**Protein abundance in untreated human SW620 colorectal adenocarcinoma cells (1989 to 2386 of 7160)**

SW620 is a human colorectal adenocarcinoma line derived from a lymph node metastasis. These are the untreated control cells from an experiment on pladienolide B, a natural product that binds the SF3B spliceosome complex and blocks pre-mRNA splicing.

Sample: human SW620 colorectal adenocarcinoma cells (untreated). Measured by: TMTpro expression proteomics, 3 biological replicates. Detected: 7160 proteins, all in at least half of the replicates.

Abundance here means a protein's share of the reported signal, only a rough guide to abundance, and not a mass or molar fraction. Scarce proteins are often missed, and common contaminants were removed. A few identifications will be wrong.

Gene name,Name,Amount (ppm)
PTBP3,Polypyrimidine tract-binding protein 3,67
UBE2O,(E3-independent) E2 ubiquitin-conjugating enzyme,66
SARS2,"Serine--tRNA ligase, mitochondrial",66
ADD3,Gamma-adducin,66
NUP160,Nuclear pore complex protein Nup160,66
NACA2,Nascent polypeptide-associated complex subunit alpha-2,66
TST,Thiosulfate sulfurtransferase,66
PPFIA1,Liprin-alpha-1,66
UROD,Uroporphyrinogen decarboxylase,66
DR1,Protein Dr1,66
BUD23,18S rRNA (guanine-N(7))-methyltransferase,66
VAMP8,Vesicle-associated membrane protein 8,66
NDUFC2,NADH dehydrogenase [ubiquinone] 1 subunit C2,66
MGST3,"Glutathione S-transferase 3, mitochondrial",66
RUNX1,Runt-related transcription factor 1,66
ALDH4A1,"Delta-1-pyrroline-5-carboxylate dehydrogenase, mitochondrial",66
NDUFS8,"NADH dehydrogenase [ubiquinone] iron-sulfur protein 8, mitochondrial",66
OSBPL3,Oxysterol-binding protein-related protein 3,66
POLD3,DNA polymerase delta subunit 3,66
CKAP4,Cytoskeleton-associated protein 4,66
DNAJB12,DnaJ homolog subfamily B member 12,65
POGLUT3,Protein O-glucosyltransferase 3,65
CTPS2,CTP synthase 2,65
TRUB1,Pseudouridylate synthase TRUB1,65
LNPEP,Leucyl-cystinyl aminopeptidase,65
RTKN,Rhotekin,65
NUCKS1,Nuclear ubiquitous casein and cyclin-dependent kinase substrate 1,65
KPNA6,Importin subunit alpha-7,65
PRRC2B,Protein PRRC2B,65
EPS8L3,Epidermal growth factor receptor kinase substrate 8-like protein 3,65
STT3A,Dolichyl-diphosphooligosaccharide--protein glycosyltransferase subunit STT3A,65
DPM1,Dolichol-phosphate mannosyltransferase subunit 1,65
WDR36,WD repeat-containing protein 36,65
PPP1R8,Nuclear inhibitor of protein phosphatase 1,65
TP53BP1,TP53-binding protein 1,65
PQBP1,Polyglutamine-binding protein 1,65
CREG1,Protein CREG1,65
ARMC6,Armadillo repeat-containing protein 6,65
HNRNPLL,Heterogeneous nuclear ribonucleoprotein L-like,65
THOC7,THO complex subunit 7,64
BABAM2,BRISC and BRCA1-A complex member 2,64
POLA2,DNA polymerase alpha subunit B,64
FDPS,Farnesyl pyrophosphate synthase,64
PTRH2,"Peptidyl-tRNA hydrolase 2, mitochondrial",64
TMEM43,Transmembrane protein 43,64
NELFE,Negative elongation factor E,64
RUFY1,RUN and FYVE domain-containing protein 1,64
ZFYVE16,Zinc finger FYVE domain-containing protein 16,64
ATP6V1G1,V-type proton ATPase subunit G 1,64
UAP1,UDP-N-acetylhexosamine pyrophosphorylase,64
PAWR,PRKC apoptosis WT1 regulator protein,64
TMX2,Thioredoxin-related transmembrane protein 2,64
MRPL43,Large ribosomal subunit protein mL43,64
LSM8,U6 snRNA-associated Sm-like protein LSm8,64
FARSA,Phenylalanine--tRNA ligase alpha subunit,64
MPRIP,Myosin phosphatase Rho-interacting protein,64
GMFB,Glia maturation factor beta,64
PRKCA,Protein kinase C alpha type,63
BROX,BRO1 domain-containing protein BROX,63
GTF3C4,General transcription factor 3C polypeptide 4,63
MRPS6,Small ribosomal subunit protein bS6m,63
REPIN1,DNA-binding protein REPIN1,63
LRWD1,Leucine-rich repeat and WD repeat-containing protein 1,63
PRIM1,DNA primase small subunit,63
NUDT4,Diphosphoinositol polyphosphate phosphohydrolase 2,63
IGF2BP3,Insulin-like growth factor 2 mRNA-binding protein 3,63
IPO11,Importin-11,63
ARHGEF2,Rho guanine nucleotide exchange factor 2,63
NDUFS2,"NADH dehydrogenase [ubiquinone] iron-sulfur protein 2, mitochondrial",63
CD2BP2,CD2 antigen cytoplasmic tail-binding protein 2,63
PM20D2,Xaa-Arg dipeptidase,63
SNAP23,Synaptosomal-associated protein 23,63
CDK5RAP3,CDK5 regulatory subunit-associated protein 3,62
VNN1,Pantetheinase,62
WDR48,WD repeat-containing protein 48,62
POLR2C,DNA-directed RNA polymerase II subunit RPB3,62
LPCAT1,Lysophosphatidylcholine acyltransferase 1,62
GNB1,Guanine nucleotide-binding protein G(I)/G(S)/G(T) subunit beta-1,62
PREB,Guanine nucleotide-exchange factor SEC12,62
FANCI,Fanconi anemia group I protein,62
NAPRT,Nicotinate phosphoribosyltransferase,62
COX6B1,Cytochrome c oxidase subunit 6B1,62
EXOSC9,Exosome complex component RRP45,62
CTR9,RNA polymerase-associated protein CTR9 homolog,62
RSF1,Remodeling and spacing factor 1,62
ZNF512,Zinc finger protein 512,62
SCFD1,Sec1 family domain-containing protein 1,62
ERCC6L,DNA excision repair protein ERCC-6-like,62
ARHGEF5,Rho guanine nucleotide exchange factor 5,62
PGP,Glycerol-3-phosphate phosphatase,61
CHMP1A,Charged multivesicular body protein 1a,61
DCAF7,DDB1- and CUL4-associated factor 7,61
CDCA8,Borealin,61
CLASP1,CLIP-associating protein 1,61
PDLIM1,PDZ and LIM domain protein 1,61
PSMG2,Proteasome assembly chaperone 2,61
ISY1,Pre-mRNA-splicing factor ISY1 homolog,61
CPSF1,Cleavage and polyadenylation specificity factor subunit 1,61
SRPK2,SRSF protein kinase 2,61
ZNF622,Cytoplasmic 60S subunit biogenesis factor ZNF622,61
ARL8B,ADP-ribosylation factor-like protein 8B,61
EXOC4,Exocyst complex component 4,61
TOLLIP,Toll-interacting protein,60
CAPG,Macrophage-capping protein,60
TPM1,Tropomyosin alpha-1 chain,60
CKB,Creatine kinase B-type,60
NDUFB7,NADH dehydrogenase [ubiquinone] 1 beta subcomplex subunit 7,60
PRKAG1,5'-AMP-activated protein kinase subunit gamma-1,60
ILVBL,2-hydroxyacyl-CoA lyase 2,60
DERA,Deoxyribose-phosphate aldolase,60
PFN2,Profilin-2,60
PROX1,Prospero homeobox protein 1,60
SLC25A22,Mitochondrial glutamate carrier 1,60
MRM3,"rRNA methyltransferase 3, mitochondrial",60
STRN,Striatin,60
TBL2,Transducin beta-like protein 2,60
FAM162A,Protein FAM162A,60
SEC23B,Protein transport protein Sec23B,60
COA7,Cytochrome c oxidase assembly factor 7,60
UBE2T,Ubiquitin-conjugating enzyme E2 T,59
CLPP,"ATP-dependent Clp protease proteolytic subunit, mitochondrial",59
UBXN4,UBX domain-containing protein 4,59
YAP1,Transcriptional coactivator YAP1,59
EMC7,Endoplasmic reticulum membrane protein complex subunit 7,59
MAGI1,"Membrane-associated guanylate kinase, WW and PDZ domain-containing protein 1",59
DPF2,Zinc finger protein ubi-d4,59
JPT1,Jupiter microtubule associated homolog 1,59
RSL24D1,Probable ribosome biogenesis protein RLP24,59
RAB35,Ras-related protein Rab-35,59
MRPL41,Large ribosomal subunit protein mL41,59
STX7,Syntaxin-7,59
ENOPH1,Enolase-phosphatase E1,59
RFC5,Replication factor C subunit 5,59
MAPK3,Mitogen-activated protein kinase 3,59
MCU,"Calcium uniporter protein, mitochondrial",59
ANKFY1,Rabankyrin-5,59
CFAP298,Cilia- and flagella-associated protein 298,59
ROCK1,Rho-associated protein kinase 1,59
MSRA,Mitochondrial peptide methionine sulfoxide reductase,58
LRRC40,Leucine-rich repeat-containing protein 40,58
RNF113A,E3 ubiquitin-protein ligase RNF113A,58
TIGAR,"Fructose-2,6-bisphosphatase TIGAR",58
GEMIN5,Gem-associated protein 5,58
TMED2,Transmembrane emp24 domain-containing protein 2,58
GPHN,Gephyrin,58
CHMP2B,Charged multivesicular body protein 2b,58
EEF1E1,Eukaryotic translation elongation factor 1 epsilon-1,58
WDR26,WD repeat-containing protein 26,58
SEC16A,Protein transport protein Sec16A,58
COPS7B,COP9 signalosome complex subunit 7b,58
NMD3,60S ribosomal export protein NMD3,58
ABHD11,sn-1-specific diacylglycerol lipase ABHD11,58
SH3GLB1,Endophilin-B1,58
HDAC4,Histone deacetylase 4,58
HM13,Signal peptide peptidase,58
TUBB2B,Tubulin beta-2B chain,58
MRPL45,Large ribosomal subunit protein mL45,58
EXOC1,Exocyst complex component 1,58
HPDL,4-hydroxyphenylpyruvate dioxygenase-like protein,57
KIFBP,KIF-binding protein,57
GOSR1,Golgi SNAP receptor complex member 1,57
OGFR,Opioid growth factor receptor,57
RWDD1,RWD domain-containing protein 1,57
NLE1,Notchless protein homolog 1,57
ACSS2,"Acetyl-coenzyme A synthetase, cytoplasmic",57
MPI,Mannose-6-phosphate isomerase,57
CXorf38,Uncharacterized protein CXorf38,57
ZNF787,Zinc finger protein 787,57
EMC2,ER membrane protein complex subunit 2,57
BIRC6,Dual E2 ubiquitin-conjugating enzyme/E3 ubiquitin-protein ligase BIRC6,57
PPP4R3A,Serine/threonine-protein phosphatase 4 regulatory subunit 3A,57
KDM3B,Lysine-specific demethylase 3B,57
COPG2,Coatomer subunit gamma-2,57
EMD,Emerin,57
MRPL46,Large ribosomal subunit protein mL46,56
ACAA1,"3-ketoacyl-CoA thiolase, peroxisomal",56
PDCL3,Phosducin-like protein 3,56
STAU2,Double-stranded RNA-binding protein Staufen homolog 2,56
THOC5,THO complex subunit 5,56
CCDC12,Coiled-coil domain-containing protein 12,56
FAHD1,"Oxaloacetate tautomerase FAHD1, mitochondrial",56
MSH3,DNA mismatch repair protein Msh3,56
PPP2R5E,Serine/threonine-protein phosphatase 2A 56 kDa regulatory subunit epsilon isoform,56
MCAT,"Malonyl-CoA-acyl carrier protein transacylase, mitochondrial",55
EXOSC4,Exosome complex component RRP41,55
RAD21,Double-strand-break repair protein rad21 homolog,55
TP53I3,Quinone oxidoreductase PIG3,55
NUP35,Nucleoporin NUP35,55
SCO1,"Protein SCO1 homolog, mitochondrial",55
CISD2,CDGSH iron-sulfur domain-containing protein 2,55
PHAX,Phosphorylated adapter RNA export protein,55
INPP5D,"Phosphatidylinositol 3,4,5-trisphosphate 5-phosphatase 1",55
WTAP,Pre-mRNA-splicing regulator WTAP,55
MYH16,Putative uncharacterized protein MYH16,55
GTF2E2,Transcription initiation factor IIE subunit beta,55
PCYOX1,Prenylcysteine oxidase 1,55
NUP54,Nucleoporin p54,55
FNBP1L,Formin-binding protein 1-like,55
PDS5B,Sister chromatid cohesion protein PDS5 homolog B,55
DNAAF10,Dynein axonemal assembly factor 10,55
VAT1,Synaptic vesicle membrane protein VAT-1 homolog,55
PLBD2,Putative phospholipase B-like 2,55
MRPL4,Large ribosomal subunit protein uL4m,55
CORO1A,Coronin-1A,55
CPD,Carboxypeptidase D,55
DHPS,Deoxyhypusine synthase,55
ESRP1,Epithelial splicing regulatory protein 1,55
ATP5IF1,"ATPase inhibitor, mitochondrial",55
BAG5,BAG family molecular chaperone regulator 5,54
BNIP1,Vesicle transport protein SEC20,54
PALS2,Protein PALS2,54
MRPL39,Large ribosomal subunit protein mL39,54
SF3B4,Splicing factor 3B subunit 4,54
NAA35,"N-alpha-acetyltransferase 35, NatC auxiliary subunit",54
TXNDC9,Thioredoxin domain-containing protein 9,54
HYPK,Huntingtin-interacting protein K,54
IDH3G,"Isocitrate dehydrogenase [NAD] subunit gamma, mitochondrial",54
PLIN2,Perilipin-2,54
PPIL3,Peptidyl-prolyl cis-trans isomerase-like 3,54
ATP13A1,Endoplasmic reticulum transmembrane helix translocase,54
CPT2,"Carnitine O-palmitoyltransferase 2, mitochondrial",54
POLR1A,DNA-directed RNA polymerase I subunit RPA1,54
DDI2,Protein DDI1 homolog 2,54
TIMELESS,Protein timeless homolog,54
HAGH,"Hydroxyacylglutathione hydrolase, mitochondrial",54
STK39,STE20/SPS1-related proline-alanine-rich protein kinase,54
DDT,D-dopachrome decarboxylase,54
KIF15,Kinesin-like protein KIF15,54
RRP1,Ribosomal RNA processing protein 1 homolog A,54
SPCS2,Signal peptidase complex subunit 2,54
DNAJC11,DnaJ homolog subfamily C member 11,54
SMARCAD1,SWI/SNF-related matrix-associated actin-dependent regulator of chromatin subfamily A containing DEAD/H box 1,54
SCLY,Selenocysteine lyase,54
EPS15L1,Epidermal growth factor receptor substrate 15-like 1,54
CPPED1,Serine/threonine-protein phosphatase CPPED1,54
HEXIM1,Protein HEXIM1,54
PRKRA,Interferon-inducible double-stranded RNA-dependent protein kinase activator A,54
SCYL2,SCY1-like protein 2,53
DHODH,"Dihydroorotate dehydrogenase (quinone), mitochondrial",53
GHITM,Growth hormone-inducible transmembrane protein,53
DRG2,Developmentally-regulated GTP-binding protein 2,53
SRPRA,Signal recognition particle receptor subunit alpha,53
PKN1,Serine/threonine-protein kinase N1,53
ATP6V1E1,V-type proton ATPase subunit E 1,53
GMPR2,GMP reductase 2,53
CUTA,Protein CutA,53
PRP4K,Serine/threonine-protein kinase PRP4 homolog,53
FOXK1,Forkhead box protein K1,53
RAB3GAP1,Rab3 GTPase-activating protein catalytic subunit,53
NUP43,Nucleoporin Nup43,53
TPP1,Tripeptidyl-peptidase 1,53
EIF1AD,Probable RNA-binding protein EIF1AD,53
HIRIP3,HIRA-interacting protein 3,53
SCCPDH,Saccharopine dehydrogenase-like oxidoreductase,53
MRPS10,Small ribosomal subunit protein uS10m,53
IFT25,Intraflagellar transport protein 25 homolog,53
ETNK1,Ethanolamine kinase 1,53
POLE3,DNA polymerase epsilon subunit 3,53
RAVER1,Ribonucleoprotein PTB-binding 1,53
AKAP9,A-kinase anchor protein 9,52
NEMF,Ribosome quality control complex subunit NEMF,52
DUS2,tRNA-dihydrouridine(20) synthase [NAD(P)+]-like,52
PTP4A2,Protein tyrosine phosphatase type IVA 2,52
PTPN2,Tyrosine-protein phosphatase non-receptor type 2,52
SPAG7,Sperm-associated antigen 7,52
CCDC50,Coiled-coil domain-containing protein 50,52
BTAF1,TATA-binding protein-associated factor 172,52
ASAP2,"Arf-GAP with SH3 domain, ANK repeat and PH domain-containing protein 2",52
ZMYND8,MYND-type zinc finger-containing chromatin reader ZMYND8,52
SH3KBP1,SH3 domain-containing kinase-binding protein 1,52
WDR4,tRNA (guanine-N(7)-)-methyltransferase non-catalytic subunit WDR4,52
TERF2,Telomeric repeat-binding factor 2,52
HPCAL4,Hippocalcin-like protein 4,52
PIP4K2C,Phosphatidylinositol 5-phosphate 4-kinase type-2 gamma,52
PIP4K2B,Phosphatidylinositol 5-phosphate 4-kinase type-2 beta,52
HELLS,Lymphoid-specific helicase,51
POGLUT2,Protein O-glucosyltransferase 2,51
CNPY3,Protein canopy homolog 3,51
ABHD14B,Putative protein-lysine deacylase ABHD14B,51
BPTF,Nucleosome-remodeling factor subunit BPTF,51
AQR,RNA helicase aquarius,51
CDK5,Cyclin-dependent kinase 5,51
NOL8,Nucleolar protein 8,51
DDX41,Probable ATP-dependent RNA helicase DDX41,51
AARSD1,Alanyl-tRNA editing protein Aarsd1,51
NUP85,Nuclear pore complex protein Nup85,51
STAMBP,STAM-binding protein,51
PCM1,Pericentriolar material 1 protein,51
PGM3,Phosphoacetylglucosamine mutase,51
RAD23A,UV excision repair protein RAD23 homolog A,51
OSTF1,Osteoclast-stimulating factor 1,51
MMUT,"Methylmalonyl-CoA mutase, mitochondrial",51
L2HGDH,"L-2-hydroxyglutarate dehydrogenase, mitochondrial",51
DNTTIP2,Deoxynucleotidyltransferase terminal-interacting protein 2,51
ACYP1,Acylphosphatase-1,51
MYO10,Unconventional myosin-X,51
SAMM50,Sorting and assembly machinery component 50 homolog,51
PRKACB,cAMP-dependent protein kinase catalytic subunit beta,51
CARS2,"Probable cysteine--tRNA ligase, mitochondrial",51
MVP,Major vault protein,51
PTRHD1,Putative peptidyl-tRNA hydrolase PTRHD1,51
ECD,Protein ecdysoneless homolog,51
MKLN1,Muskelin,50
PXN,Paxillin,50
DYNLT1,Dynein light chain Tctex-type 1,50
TGOLN2,Trans-Golgi network integral membrane protein 2,50
MRPS28,Small ribosomal subunit protein bS1m,50
WDR44,WD repeat-containing protein 44,50
BCAR1,Breast cancer anti-estrogen resistance protein 1,50
NXT1,NTF2-related export protein 1,50
UBQLN4,Ubiquilin-4,50
RSBN1L,Lysine-specific demethylase RSBN1L,50
FAM91A1,Protein FAM91A1,50
APP,Amyloid-beta precursor protein,50
MOGS,Mannosyl-oligosaccharide glucosidase,50
NT5C,"5'(3')-deoxyribonucleotidase, cytosolic type",50
HINT2,Adenosine 5'-monophosphoramidase HINT2,50
ATP6V1H,V-type proton ATPase subunit H,50
NUP62,Nuclear pore glycoprotein p62,50
UNC119B,Protein unc-119 homolog B,50
SCYL1,N-terminal kinase-like protein,50
SDCBP,Syntenin-1,50
NUDCD3,NudC domain-containing protein 3,50
ERC1,ELKS/Rab6-interacting/CAST family member 1,50
SMYD5,Protein-lysine N-trimethyltransferase SMYD5,50
SCRIB,Protein scribble homolog,50
CNOT3,CCR4-NOT transcription complex subunit 3,49
CHAMP1,Chromosome alignment-maintaining phosphoprotein 1,49
DAP,Death-associated protein 1,49
STXBP2,Syntaxin-binding protein 2,49
CHLSN,Protein cholesin,49
SMARCE1,SWI/SNF-related matrix-associated actin-dependent regulator of chromatin subfamily E member 1,49
GNL1,Guanine nucleotide-binding protein-like 1,49
UBQLN2,Ubiquilin-2,49
DCTN3,Dynactin subunit 3,49
ATAD1,Outer mitochondrial transmembrane helix translocase,49
ZMAT2,Zinc finger matrin-type protein 2,49
SPC25,Kinetochore protein Spc25,49
OBI1,ORC ubiquitin ligase 1,49
GINS3,DNA replication complex GINS protein PSF3,49
CCDC43,Coiled-coil domain-containing protein 43,49
FNBP4,Formin-binding protein 4,49
NDUFB5,"NADH dehydrogenase [ubiquinone] 1 beta subcomplex subunit 5, mitochondrial",49
TRIP12,E3 ubiquitin-protein ligase TRIP12,49
SNTB1,Beta-1-syntrophin,49
DDAH1,"N(G),N(G)-dimethylarginine dimethylaminohydrolase 1",49
MYL6B,Myosin light chain 6B,49
SPEN,Msx2-interacting protein,49
DPP9,Dipeptidyl peptidase 9,49
NOB1,RNA-binding protein NOB1,49
RDH11,Retinol dehydrogenase 11,49
NHEJ1,Non-homologous end-joining factor 1,49
RABL3,Rab-like protein 3,49
DIDO1,Death-inducer obliterator 1,49
UBFD1,Ubiquitin domain-containing protein UBFD1,48
AP3M1,AP-3 complex subunit mu-1,48
CHP1,Calcineurin B homologous protein 1,48
ASMTL,Probable bifunctional dTTP/UTP pyrophosphatase/methyltransferase protein,48
CSTF2,Cleavage stimulation factor subunit 2,48
SIN3A,Paired amphipathic helix protein Sin3a,48
SLC7A5,Large neutral amino acids transporter small subunit 1,48
ACSL4,Long-chain-fatty-acid--CoA ligase 4,48
SEPTIN8,Septin-8,48
DHX36,ATP-dependent DNA/RNA helicase DHX36,48
SEC23A,Protein transport protein Sec23A,48
MRPS2,Small ribosomal subunit protein uS2m,48
CD59,CD59 glycoprotein,48
PAM16,Mitochondrial import inner membrane translocase subunit TIM16,48
RMDN1,Regulator of microtubule dynamics protein 1,48
ZC3HAV1L,Zinc finger CCCH-type antiviral protein 1-like,48
TLK2,Serine/threonine-protein kinase tousled-like 2,48
UTP20,Small subunit processome component 20 homolog,48
GIT1,ARF GTPase-activating protein GIT1,48
LTV1,Protein LTV1 homolog,48
ARHGEF7,Rho guanine nucleotide exchange factor 7,48
SYMPK,Symplekin,48
LANCL2,LanC-like protein 2,48
BAX,Apoptosis regulator BAX,48
HPCAL1,Hippocalcin-like protein 1,48
MIA3,Transport and Golgi organization protein 1 homolog,48
SDHB,"Succinate dehydrogenase [ubiquinone] iron-sulfur subunit, mitochondrial",48
CUX1,Homeobox protein cut-like 1,48
PPP4C,Serine/threonine-protein phosphatase 4 catalytic subunit,47
DCK,Deoxycytidine kinase,47
WDR55,WD repeat-containing protein 55,47
IMPDH1,Inosine-5'-monophosphate dehydrogenase 1,47
HMMR,Hyaluronan mediated motility receptor,47
ZNF330,Zinc finger protein 330,47
MRPS31,Small ribosomal subunit protein mS31,47
DDX52,Probable ATP-dependent RNA helicase DDX52,47
DPH2,2-(3-amino-3-carboxypropyl)histidine synthase subunit 2,47
RSU1,Ras suppressor protein 1,47
POLR2G,DNA-directed RNA polymerase II subunit RPB7,47
WAPL,Wings apart-like protein homolog,47
CHMP2A,Charged multivesicular body protein 2a,47
CIT,Citron Rho-interacting kinase,47
C11orf54,Ester hydrolase C11orf54,47
TCF20,Transcription factor 20,47